## Homo sapiens RNF34 E3 ubiquitin-protein ligase RNF34

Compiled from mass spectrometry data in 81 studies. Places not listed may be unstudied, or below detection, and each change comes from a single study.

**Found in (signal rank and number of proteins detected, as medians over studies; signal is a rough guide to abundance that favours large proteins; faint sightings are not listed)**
  soleus muscle | no. 1700 of 5800 (1 study)
  MOLM-13 cells | no. 1800 of 3800 (1 study)
  lymphoma cell lines | no. 3600 of 9100 (1 study)
  memory T cells | no. 3200 of 5500 (1 study)
  naive T cells | no. 3300 of 5400 (1 study)
  2-cell embryo | no. 3500 of 6100 (1 study)
  embryoid bodies | no. 4400 of 9500 (1 study)
  PANC-1 cells | no. 4200 of 8600 (1 study)
  melanoma cells | no. 3900 of 7400 (1 study)
  IMR-90 cells | no. 4100 of 7500 (1 study)
  induced pluripotent stem cells | no. 4400 of 7900 (6 studies, 3800 to 5200)
  MD55A3 cells | no. 4400 of 7700 (1 study)
  LM2 cells | no. 4400 of 7400 (1 study)
  Caco-2 cells | no. 4400 of 7400 (1 study)
  HFFF-TERT fibroblasts (Homo sapiens with Human betaherpesvirus 5) | no. 4600 of 7800 (1 study)
  1321N1 cells | no. 5500 of 11000 (1 study)
  OVCAR-8 cells | no. 4300 of 6600 (1 study)
  Caco-2 cells (Homo sapiens with Severe acute respiratory syndrome coronavirus 2) | no. 4600 of 7400 (1 study)
  medulloblastoma | no. 4800 of 8200 (1 study)
  OPM-2 cells | no. 4800 of 8100 (1 study)
  medulloblastoma tumor | no. 4900 of 8300 (1 study)
  MelJuSo cells | no. 4400 of 6700 (1 study)
  A549 cells | no. 4800 of 7900 (1 study)
  HepG2 cells | no. 4600 of 7300 (1 study)
  HEK293 cells | no. 4900 of 8200 (6 studies, 2300 to 6300)
  HEK293T cells | no. 4700 of 7600 (3 studies, 3200 to 6100)
  giant cell tumor of bone cells | no. 4600 of 7000 (1 study)
  Calu-3 cells | no. 4700 of 7400 (1 study)
  Calu-3 cells (Homo sapiens with Severe acute respiratory syndrome coronavirus 2) | no. 4700 of 7400 (1 study)
  Jurkat cells | no. 4900 of 7700 (1 study)
  CD4+ T cells | no. 4900 of 7700 (2 studies, 4300 to 5500)
  MIA PaCa-2 cells | no. 4800 of 7400 (2 studies, 4200 to 5400)
  A2780 cells | no. 4800 of 7300 (1 study)
  iPSC-derived neurons | no. 5100 of 8200 (2 studies, 4700 to 5400)
  bone marrow mesenchymal stem cells | no. 4800 of 7100 (1 study)
  A549-hACE2 cells | no. 4700 of 6700 (1 study)
  HFFF2 cells (Homo sapiens with Human betaherpesvirus 5) | no. 4700 of 6800 (1 study)
  trophectoderm-like cells | no. 5300 of 8600 (1 study)
  NCI-H660 cells | no. 5600 of 9500 (1 study)
  osteosarcoma cells | no. 4900 of 7100 (1 study)
  SK-MEL-28 cells | no. 6000 of 11000 (1 study)
  LX-2 cells | no. 5000 of 7300 (2 studies, 4900 to 5000)
  HT-1080 cells | no. 5500 of 8900 (1 study)
  JJN-3 cells | no. 5400 of 8400 (1 study)
  Huh7 cells | no. 6100 of 11000 (1 study)
  HCT116 cells | no. 5500 of 8800 (4 studies, 5200 to 6200)
  MDA-MB-231 cells | no. 5500 of 8600 (2 studies, 4500 to 6500)
  PC-3 cells | no. 5700 of 9000 (1 study)
  prefrontal cortex | no. 5500 of 8500 (1 study)
  LP-1 cells | no. 5400 of 8100 (1 study)
  HAP1 cells | no. 5800 of 9000 (2 studies, 5100 to 6400)
  foreskin fibroblasts | no. 5800 of 8800 (1 study)
  SH-SY5Y cells | no. 5900 of 9400 (1 study)
  Flp-In T-REx 293 cells | no. 5600 of 8300 (1 study)
  NALM-6 cells | no. 5600 of 8100 (1 study)
  K562 cells | no. 5700 of 8100 (3 studies, 1800 to 5800)
  embryonic stem cells | no. 6000 of 9000 (1 study)
  A375 cells | no. 6000 of 9000 (1 study)
  LS180 cells | no. 6600 of 11000 (1 study)
  NCI-H929 cells | no. 5900 of 8500 (1 study)
  LNCaP cells | no. 6100 of 8800 (1 study)
  MDA-MB-468 cells | no. 7400 of 11000 (1 study)

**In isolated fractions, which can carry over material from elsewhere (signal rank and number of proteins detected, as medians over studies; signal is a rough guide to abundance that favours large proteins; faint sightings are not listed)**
  NGP cells, plasma membrane | no. 1400 of 5500 (1 study)

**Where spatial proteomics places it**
  cytosol | U2OS cells, HEK293 cells, A549 cells
  cytosol, including cytoskeleton | NCI-H322 cells

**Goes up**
  human induced pluripotent stem cells 201B7 vs human dermal fibroblasts HDF1388 in culture | iPSC 201B7 vs parental dermal fibroblasts | 1.5x (n=3)
  human Ff-I01 iPSCs differentiated into hepatocyte-like cells in 2D culture | day 7 of differentiation vs day 0 iPSCs | 1.4x (n=3)
  human OPM2 multiple myeloma cells | 3 nM carfilzomib (16 h) vs DMSO | 1.4x (n=3)

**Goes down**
  human HEK293T cells | DMAC1 knockout vs wild type | 1.7x (n=3)
  human HFFF-TERT telomerase-immortalised foreskin fibroblasts | MVA infection with cytosine arabinoside (18 h) vs mock-infected | 1.5x (n=2)
  H9 human embryonic stem cells differentiating into induced neurons by NGN2 induction | day 4 vs day 0 of neuronal differentiation | 1.4x (n=2)
  H9 human embryonic stem cells differentiating into induced neurons by NGN2 induction | day 6 vs day 0 of neuronal differentiation | 1.4x (n=2)
  human Ff-I01 iPSCs differentiated into hepatocyte-like cells in 2D culture | day 21 of differentiation vs day 0 iPSCs | 2.1x (n=3)
  human K562 leukemia cells | CDS2 knockout vs control sgRNA | 2.2x (n=4)
  immortalized human KM155C25 skeletal muscle satellite cells | differentiation day 1 (24 h) vs proliferating myoblasts (day -1) | 1.4x (n=3)
  immortalized human KM155C25 skeletal muscle satellite cells | differentiation day 2 (48 h) vs proliferating myoblasts (day -1) | 1.5x (n=3)
  immortalized human KM155C25 skeletal muscle satellite cells | differentiation day 3 (72 h) vs proliferating myoblasts (day -1) | 1.6x (n=3)
  immortalized human KM155C25 skeletal muscle satellite cells | differentiation day 4 (96 h) vs proliferating myoblasts (day -1) | 1.7x (n=3)
  human MDA-MB-231 breast cancer cells | WEHI-092 (10 µM, 24 h) vs DMSO | 1.7x (n=5)
  human MDA-MB-231 breast cancer cells | WEHI-092 (6 h) vs DMSO | 1.8x (n=5)
  human MDA-MB-231 breast cancer cells | WEHI-092 (24 h) vs DMSO | 1.7x (n=5)
  human PC3 cells | compound T (48 h) vs DMSO | 1.7x (n=3)
  in vitro differentiated human SGBS adipocytes | 10 µM TBBPS vs DMSO (8 days) | 1.6x (n=4)
  human SK-N-BE2 neuroblastoma cells expressing Cas9 | MPP8 knockout vs non-targeting control | quantified only in NTC control (n=3)
  human SW1222 colorectal cancer cells | acidic pH 6.4 vs pH 7.4, both in hypoxia | 2.2x (n=3)
  PMA-differentiated human THP-1 macrophages | MVA infection (4 h) vs mock-infected (4 h) | 1.4x (n=2)
  PMA-differentiated human THP-1 macrophages | MVA infection (12 h) vs mock-infected (12 h) | 1.7x (n=2)
  PMA-differentiated human THP-1 macrophages | MVA infection with cytosine arabinoside (12 h) vs mock-infected (12 h) | 1.7x (n=2)

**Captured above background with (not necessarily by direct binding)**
  BirA*-FLAG bait BioID streptavidin pull-downs from human Flp-In T-REx 293 cells | Kir2.1 Δ314-315 mutant BioID vs transmembrane control BioID | quantified only in Kir2.1 mutant (n=3)
  APEX2 proximity-labelling streptavidin pull-downs from human U2OS Flp-In T-REx cells expressing mitochondria-anchored FRB-FIS1 | APEX2-ULK1-K46I vs APEX2 alone, both tethered to mitochondria | 2.9x (n=3)

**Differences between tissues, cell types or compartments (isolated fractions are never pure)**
  Homo sapiens CD4+ T cells | nucleus vs cytosol, resting cells | 1.9x lower (n=3)
  Homo sapiens CD4+ T cells | membrane/organelle fraction vs cytosol, resting cells | 1.7x lower (n=3)

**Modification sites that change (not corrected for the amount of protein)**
  S254 phosphorylation (Q969K3): human RPE-1 retinal pigment epithelial cells | kinase-dead DYRK1A(K188R)-SFB vs wild-type DYRK1A-SFB overexpression | 1.9x higher (n=4)
  S254 phosphorylation (Q969K3): human skin-derived mast cells cultured from skin | SCF (8 min) vs untreated | 2x higher (n=3)
  S254 phosphorylation (Q969K3): human skin-derived mast cells cultured from skin | SCF (30 min) vs untreated | 2.1x higher (n=3)
  S254 phosphorylation (Q969K3): human skin-derived mast cells cultured from foreskin tissue | SCF (8 min) vs untreated | 2x higher (n=3)
  S254 phosphorylation (Q969K3): human skin-derived mast cells cultured from foreskin tissue | SCF (30 min) vs untreated | 2.1x higher (n=3)